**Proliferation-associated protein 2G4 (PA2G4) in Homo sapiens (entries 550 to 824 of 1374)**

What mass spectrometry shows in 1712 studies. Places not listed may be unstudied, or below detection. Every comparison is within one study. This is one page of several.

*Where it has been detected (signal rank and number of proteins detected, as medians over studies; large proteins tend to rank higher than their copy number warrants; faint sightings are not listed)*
* TIG-3 cells	no. 450 of 6700 (1 study)
* HSC-6 cells	no. 310 of 3200 (1 study)
* peripheral blood mononuclear cells	no. 420 of 5900 (5 studies, 270 to 630)
* SK-N-SH cells	no. 320 of 3300 (1 study)
* stem cell-derived cerebral organoids	no. 410 of 5600 (1 study)
* skin fibroblasts	no. 350 of 3900 (10 studies, middle half 270 to 650)
* dental pulp stem cells	no. 370 of 4400 (1 study)
* lung tumor	no. 380 of 4700 (5 studies, 300 to 620)
* MRC-5 cells	no. 330 of 3500 (3 studies, 200 to 660)
* SiHa cells (Homo sapiens with Human papillomavirus type 16)	no. 350 of 3900 (1 study)
* HSMM-C3 cells	no. 360 of 4100 (1 study)
* colorectal tumor	no. 360 of 4000 (5 studies, 170 to 430)
* HCA2 fibroblasts	no. 250 of 2000 (1 study)
* red blood cells	no. 140 of 610 (6 studies, 97 to 220)
* lung microvascular endothelial cells	no. 380 of 4600 (1 study)
* pancreas	no. 340 of 3600 (6 studies, 230 to 410)
* chronic lymphocytic leukemia cells	no. 350 of 3800 (3 studies, 270 to 700)
* podocytes	no. 300 of 2700 (2 studies, 180 to 410)
* pluripotent stem cell-derived neurons	no. 370 of 4100 (1 study)
* pleura	no. 430 of 5500 (1 study)
* breast tumor	no. 330 of 3200 (9 studies, middle half 290 to 410)
* esophagus	no. 310 of 2800 (6 studies, 280 to 900)
* midbrain organoids	no. 390 of 4400 (2 studies, 270 to 500)
* iPSC-derived cardiomyocyte differentiation culture	no. 380 of 4400 (1 study)
* intestinal epithelial cell monolayers	no. 440 of 5500 (1 study)
* bone marrow stromal stem cells	no. 360 of 3700 (1 study)
* prostate	no. 300 of 2500 (3 studies, 290 to 1300)
* proximal tubular epithelial cells	no. 470 of 6400 (1 study)
* kidney tubules	no. 420 of 5000 (1 study)
* induced neurons	no. 460 of 5900 (5 studies, 300 to 600)
* foreskin fibroblasts	no. 330 of 3000 (3 studies, 270 to 610)
* RCC4 cells	no. 480 of 6300 (1 study)
* iPSC-derived neural cells	no. 560 of 8300 (1 study)
* Huh-7 Lunet cells	no. 320 of 2700 (1 study)
* iPSC-derived cardiomyocytes	no. 420 of 4600 (8 studies, middle half 300 to 540)
* urothelial tumor cells	no. 370 of 3700 (1 study)
* dentate gyrus	no. 430 of 4900 (1 study)
* HFFF2 cells	no. 500 of 6700 (1 study)
* bone marrow mesenchymal stem cells	no. 390 of 4000 (3 studies, 340 to 430)
* SiHa cells	no. 230 of 1400 (1 study)
* colon organoids	no. 360 of 3300 (3 studies, 220 to 380)
* olfactory mucosa	no. 360 of 3300 (1 study)
* SNU-387 cells	no. 490 of 6300 (2 studies, 380 to 610)
* endometrial organoids	no. 200 of 1100 (1 study)
* lung endothelial cells	no. 570 of 8500 (1 study)
* stratum corneum	no. 370 of 3500 (1 study)
* kidney endothelial cells	no. 580 of 8500 (1 study)
* hepatic stellate cells	no. 500 of 6400 (1 study)
* pancreatic duct-like organoids	no. 450 of 5200 (2 studies, 200 to 700)
* glioblastoma	no. 370 of 3400 (8 studies, middle half 230 to 580)
* NCI-H838 cells	no. 350 of 3100 (1 study)
* HK-2 cells	no. 430 of 4600 (2 studies, 330 to 530)
* ChiPS4 cells	no. 390 of 3900 (1 study)
* MO3.13 cells	no. 270 of 1800 (4 studies, 110 to 830)
* brainstem organoids	no. 350 of 3000 (1 study)
* meibomian gland carcinoma cells	no. 390 of 3800 (1 study)
* Caki-1 cells	no. 300 of 2200 (3 studies, 61 to 350)
* Huh7 cells (Homo sapiens with Zika virus)	no. 270 of 1800 (1 study)
* 786-O cells	no. 280 of 1900 (2 studies, 170 to 380)
* jejunal enteroids	no. 530 of 6700 (1 study)
* SCC-25 cells	no. 370 of 3300 (1 study)
* monocytes	no. 350 of 2900 (4 studies, 270 to 610)
* internal thoracic artery endothelial cells	no. 360 of 3000 (1 study)
* iPSC-derived midbrain progenitor cells	no. 530 of 6700 (1 study)
* gingival fibroblasts (Homo sapiens with Human alphaherpesvirus 1)	no. 470 of 5200 (1 study)
* HFF-1 cells	no. 450 of 4700 (4 studies, 350 to 520)
* RH36 cells	no. 430 of 4300 (1 study)
* EBC-1 cells	no. 470 of 5000 (2 studies, 440 to 500)
* tumor interstitial fluid	no. 250 of 1400 (2 studies, 190 to 310)
* Tig120 fibroblasts	no. 390 of 3500 (1 study)
* iPSC-derived midbrain dopaminergic neurons	no. 550 of 6800 (2 studies, 390 to 720)
* adipose-derived stem cells	no. 370 of 3100 (1 study)
* BT-549 cells	no. 520 of 5900 (4 studies, 380 to 750)
* blastocyst	no. 520 of 5800 (1 study)
* spleen	no. 390 of 3200 (1 study)
* liver endothelial cells	no. 630 of 8400 (1 study)
* pheochromocytoma cells	no. 420 of 3600 (1 study)
* coronary artery endothelial cells	no. 430 of 3900 (4 studies, 280 to 460)
* cortical organoids	no. 480 of 4800 (5 studies, 200 to 550)
* Huh7 cells (Homo sapiens with Poliovirus)	no. 300 of 1800 (1 study)
* pancreatic tumor epithelium	no. 400 of 3200 (1 study)
* colon	no. 470 of 4300 (9 studies, middle half 380 to 490)
* myoblasts	no. 380 of 2700 (2 studies, 250 to 500)
* iPSC-derived astrocytes	no. 600 of 6800 (4 studies, 290 to 2100)
* kidney organoids	no. 450 of 3800 (2 studies, 390 to 510)
* HCT-15 cells	no. 560 of 5900 (2 studies, 150 to 970)
* colon mucosa	no. 450 of 3700 (4 studies, 300 to 560)
* pelvis bone marrow	no. 540 of 5500 (1 study)
* cardiac endothelial cells	no. 670 of 8400 (1 study)
* epidermal keratinocytes	no. 400 of 2900 (3 studies, 360 to 1300)
* ascending colon	no. 350 of 2300 (1 study)
* iPSC-derived microglia	no. 510 of 4800 (4 studies, 290 to 690)
* endothelial colony forming cells	no. 680 of 8300 (1 study)
* ACH-3P cells	no. 380 of 2600 (1 study)
* ileum	no. 440 of 3500 (1 study)
* gastric tumor tissue	no. 290 of 1500 (1 study)
* QH cells	no. 440 of 3500 (1 study)
* pancreatic tumor	no. 530 of 5100 (4 studies, 380 to 600)
* lung	no. 430 of 3400 (9 studies, middle half 280 to 550)
* liver spheroids	no. 570 of 5900 (1 study)
* OCI-AML2 cells	no. 540 of 5200 (2 studies, 180 to 900)
* thyroid gland	no. 470 of 4000 (3 studies, 430 to 680)
* tear fluid and conjunctival cells	no. 250 of 1100 (1 study)
* pancreatic stroma	no. 340 of 2000 (1 study)
* macrophages	no. 450 of 3600 (2 studies, 260 to 640)
* cancer-associated fibroblasts	no. 620 of 6700 (2 studies, 460 to 780)
* cardiac organoids	no. 550 of 5200 (2 studies, 510 to 590)
* skin	no. 380 of 2400 (14 studies, middle half 320 to 520)
* adipocytes	no. 470 of 3700 (2 studies, 420 to 530)
* transplanted colon organoids	no. 540 of 4700 (1 study)
* osteoblasts	no. 660 of 7100 (1 study)
* granulosa cells	no. 500 of 4000 (4 studies, 400 to 700)
* nasal epithelium ALI culture	no. 520 of 4300 (1 study)
* small airway	no. 410 of 2600 (1 study)
* brain organoids (Homo sapiens with Oropouche virus)	no. 580 of 5200 (1 study)
* neutrophils	no. 430 of 2900 (5 studies, 210 to 520)
* mitral valve	no. 440 of 3000 (1 study)
* cartilage chondrocytes	no. 450 of 3100 (1 study)
* blood outgrowth endothelial cells	no. 740 of 8300 (1 study)
* vertebra bone marrow	no. 600 of 5400 (1 study)
* BJ fibroblasts	no. 400 of 2500 (1 study)
* breast	no. 420 of 2600 (5 studies, 280 to 970)
* 1411H cells	no. 380 of 2100 (1 study)
* nasal epithelium ALI culture (Homo sapiens with Severe acute respiratory syndrome coronavirus 2)	no. 540 of 4300 (1 study)
* mature monocyte-derived dendritic cells	no. 510 of 3800 (1 study)
* valve interstitial cells	no. 720 of 7600 (1 study)
* exocrine pancreas parenchyma	no. 410 of 2500 (1 study)
* menstrual blood-derived mesenchymal stem cells	no. 300 of 1300 (1 study)
* ABC-1 cells	no. 480 of 3300 (1 study)
* differentiated neurons	no. 480 of 3200 (1 study)
* liver microtissues	no. 310 of 1300 (1 study)
* myotubes	no. 430 of 2500 (3 studies, 220 to 510)
* KGN cells	no. 540 of 4100 (3 studies, 380 to 540)
* pancreatic β-like cell spheroids	no. 410 of 2400 (1 study)
* monocyte-derived mature dendritic cells	no. 530 of 3900 (1 study)
* pancreatic cancer cell lines	no. 510 of 3500 (1 study)
* monocyte-derived mature dendritic cells (Homo sapiens with Human alphaherpesvirus 1)	no. 540 of 3900 (1 study)
* intestinal organoid monolayers (Homo sapiens with microbial community)	no. 690 of 6300 (1 study)
* HFF-1 cells (Homo sapiens with Monkeypox virus)	no. 480 of 3000 (1 study)
* cerebral cortex	no. 590 of 4600 (6 studies, 380 to 1200)
* MDA-MB-435 cells	no. 390 of 2000 (1 study)
* blood	no. 270 of 950 (3 studies, 110 to 390)
* chorionic villi	no. 300 of 1100 (2 studies, 200 to 400)
* soleus muscle	no. 600 of 4700 (2 studies, 540 to 660)
* coronary artery smooth muscle cells	no. 530 of 3600 (2 studies, 500 to 560)
* WM989-A6-G3 cells	no. 150 of 280 (1 study)
* blood serum	no. 320 of 1300 (1 study)
* B cells	no. 480 of 2900 (3 studies, 330 to 600)
* skull bone marrow	no. 590 of 4300 (1 study)
* dermal fibroblasts	no. 660 of 5300 (10 studies, middle half 300 to 840)
* gastric tumor tissue immune cells	no. 360 of 1600 (1 study)
* prefrontal cortex	no. 640 of 5100 (2 studies, 540 to 750)
* amniotic fluid cells	no. 470 of 2700 (1 study)
* aortic smooth muscle cells	no. 660 of 5300 (1 study)
* placental villi (Homo sapiens with Zika virus)	no. 520 of 3200 (1 study)
* monocyte-derived mature dendritic cells (Homo sapiens with Human alphaherpesvirus 2)	no. 570 of 3900 (1 study)
* CuFi-5 cells	no. 560 of 3700 (1 study)
* endometrium	no. 580 of 4000 (1 study)
* thoracic aorta	no. 760 of 6800 (1 study)
* skeletal muscle organoids	no. 280 of 920 (1 study)
* iris	no. 490 of 2800 (1 study)
* glioblastoma tumor	no. 520 of 3100 (1 study)
* PEO1 cells	no. 740 of 6300 (1 study)
* iPSC-derived neural stem cells	no. 360 of 1500 (1 study)
* skin mast cells	no. 510 of 2900 (1 study)
* iPSC-derived neural stem cells (Homo sapiens with Dengue virus)	no. 360 of 1500 (1 study)
* myoblasts (Homo sapiens with Zika virus)	no. 540 of 3300 (1 study)
* placental villi	no. 540 of 3200 (1 study)
* glioblastoma stem cells	no. 510 of 2900 (2 studies, 190 to 830)
* iPSC-derived neural stem cells (Homo sapiens with Zika virus)	no. 360 of 1500 (1 study)
* cardiac fibroblasts	no. 530 of 3200 (2 studies, 510 to 550)
* testicular peritubular cells	no. 480 of 2600 (2 studies, 390 to 570)
* bone marrow mesenchymal progenitor cells	no. 560 of 3500 (1 study)
* teratoma	no. 570 of 3400 (1 study)
* tonsil	no. 580 of 3600 (2 studies, 400 to 760)
* iPSC-derived cortical neurons	no. 720 of 5500 (2 studies, 640 to 790)
* craniopharyngioma	no. 580 of 3600 (1 study)
* mature monocyte-derived dendritic cells (Homo sapiens with human herpesvirus 2)	no. 610 of 3800 (1 study)
* esophageal epithelium	no. 490 of 2500 (1 study)
* monocyte-derived dendritic cells	no. 450 of 2100 (1 study)
* paraganglioma	no. 580 of 3500 (1 study)
* bone marrow stromal cells	no. 520 of 2800 (2 studies, 470 to 570)
* Huh7 cells (Homo sapiens with Dengue virus)	no. 430 of 1800 (1 study)
* hippocampal graft (Homo sapiens with Mus musculus)	no. 880 of 7600 (1 study)
* anterior lens capsule	no. 750 of 5500 (1 study)
* SNU-475 cells	no. 330 of 1000 (1 study)
* kidney tubulointerstitium	no. 840 of 6800 (1 study)
* cortical neurons	no. 480 of 2200 (1 study)
* cytotrophoblast progenitor cells	no. 560 of 2900 (1 study)
* OV231 cells	no. 880 of 7200 (1 study)
* muscle-tendon tissue	no. 570 of 3000 (1 study)
* urinary bladder	no. 580 of 3100 (2 studies, 250 to 900)
* gingiva	no. 390 of 1400 (1 study)
* platelets	no. 580 of 3100 (7 studies, 130 to 830)
* inner annulus fibrosus	no. 320 of 970 (1 study)
* distal colon	no. 420 of 1600 (1 study)
* right atrium	no. 760 of 5200 (2 studies, 660 to 860)
* melanoma tumor	no. 550 of 2700 (1 study)
* myospheres	no. 530 of 2500 (1 study)
* iPSC-derived macrophages	no. 720 of 4500 (4 studies, 420 to 970)
* blood neutrophils	no. 630 of 3500 (10 studies, middle half 500 to 710)
* articular chondrocytes	no. 680 of 4000 (2 studies, 500 to 850)
* tumor-associated macrophages	no. 730 of 4700 (2 studies, 480 to 990)
* proximal colon	no. 420 of 1600 (1 study)
* jejunal enterocytes	no. 850 of 6200 (1 study)
* jejunal mucosa	no. 870 of 6400 (1 study)
* iPSC-derived cardioids	no. 740 of 4600 (1 study)
* liver	no. 740 of 4700 (21 studies, middle half 600 to 950)
* skeletal muscle myotubes	no. 640 of 3400 (2 studies, 450 to 830)
* breast lobules	no. 330 of 900 (1 study)
* interventricular septum	no. 820 of 5400 (1 study)
* adipose tissue mast cells	no. 600 of 3000 (1 study)
* left atrium	no. 800 of 5300 (1 study)
* gingival epithelial cells	no. 370 of 1100 (1 study)
* brown adipocytes	no. 620 of 3100 (1 study)
* WI-38 cells	no. 560 of 2500 (1 study)
* iPSC-derived skeletal muscle cells	no. 380 of 1200 (1 study)
* bone marrow mesenchymal stromal cells	no. 780 of 4800 (2 studies, 600 to 960)
* amnion	no. 520 of 2100 (1 study)
* blood platelets	no. 500 of 1900 (3 studies, 390 to 660)
* B-ALL cells	no. 480 of 1800 (1 study)
* mature monocyte-derived dendritic cells (Homo sapiens with human herpesvirus 1)	no. 700 of 3800 (1 study)
* medial ganglionic eminence	no. 320 of 760 (1 study)
* monocyte-derived macrophages	no. 720 of 3900 (10 studies, middle half 520 to 920)
* primary hepatocytes	no. 810 of 4900 (3 studies, 800 to 840)
* uterine fluid	no. 570 of 2400 (1 study)
* HepaRG cells	no. 540 of 2200 (3 studies, 330 to 570)
* lung airway cells	no. 450 of 1500 (1 study)
* bronchoalveolar lavage fluid	no. 500 of 1800 (5 studies, 470 to 1600)
* retina	no. 750 of 4100 (2 studies, 590 to 910)
* synovial fibroblasts	no. 740 of 4100 (2 studies, 680 to 810)
* endometrial stromal cells	no. 420 of 1300 (1 study)
* fibroblastic foci	no. 530 of 2000 (2 studies, 450 to 600)
* epithelium overlying fibroblastic foci	no. 600 of 2500 (1 study)
* cerebellum	no. 730 of 3700 (5 studies, 460 to 990)
* hepatocyte spheroids	no. 680 of 3200 (3 studies, 530 to 920)
* glomeruli	no. 480 of 1600 (3 studies, 470 to 690)
* decidua	no. 530 of 1900 (1 study)
* leukocytes	no. 360 of 880 (1 study)
* adrenal gland	no. 970 of 6300 (3 studies, 340 to 1600)
* sperm	no. 620 of 2600 (9 studies, middle half 510 to 840)
* mural thrombus	no. 510 of 1700 (1 study)
* circulating osteoprogenitor cells	no. 660 of 2900 (1 study)
* outer annulus fibrosus	no. 480 of 1500 (1 study)
* dermis	no. 590 of 2300 (3 studies, 300 to 920)
* left ventricle	no. 880 of 5000 (5 studies, 560 to 1300)
* dorsolateral prefrontal cortex	no. 670 of 2800 (1 study)
* metastatic tumor	no. 570 of 2100 (1 study)
* ovary	no. 760 of 3600 (2 studies, 610 to 910)
* 3D intestinal model	no. 410 of 1100 (1 study)
* meninges	no. 670 of 2800 (2 studies, 390 to 950)
* sonicate fluid	no. 550 of 1900 (2 studies, 530 to 580)
* kidney cortex	no. 710 of 3100 (3 studies, 390 to 1200)
* subcutaneous adipose tissue	no. 710 of 3100 (4 studies, 450 to 1900)
* HFF cells infected with parasites (Toxoplasma gondii with Homo sapiens)	no. 810 of 4000 (1 study)
* carotid atherosclerotic plaque	no. 710 of 3000 (2 studies, 450 to 970)
* ileal surface epithelium	no. 420 of 1100 (1 study)
* bile	no. 580 of 2000 (2 studies, 480 to 680)
* air-liquid interface bronchial epithelial cultures (Homo sapiens with Rhinovirus C)	no. 570 of 1900 (1 study)
* nasal mucosa	no. 640 of 2400 (2 studies, 590 to 690)
* lateral ganglionic eminence	no. 360 of 770 (1 study)
* N/TERT-1 keratinocytes	no. 1100 of 6900 (1 study)
* upper respiratory tract swabs (Homo sapiens with Severe acute respiratory syndrome coronavirus 2)	no. 460 of 1200 (1 study)
* differentiated SH-SY5Y cells	no. 480 of 1300 (1 study)
* drain fluid	no. 510 of 1500 (1 study)
* bone marrow-derived mesenchymal stromal cells	no. 340 of 650 (1 study)
* hepatocyte-like cells	no. 760 of 3300 (1 study)
* high-grade glioma	no. 780 of 3500 (2 studies, 690 to 880)
* nasal secretions	no. 500 of 1400 (1 study)
* intestine	no. 650 of 2400 (2 studies, 170 to 1100)
* NP/inner annulus fibrosus	no. 420 of 990 (1 study)
* placenta	no. 540 of 1600 (3 studies, 140 to 660)
* tear fluid	no. 710 of 2700 (6 studies, 560 to 990)
* hepatocytes	no. 820 of 3500 (7 studies, 630 to 950)
* bile duct	no. 730 of 2800 (2 studies, 420 to 1000)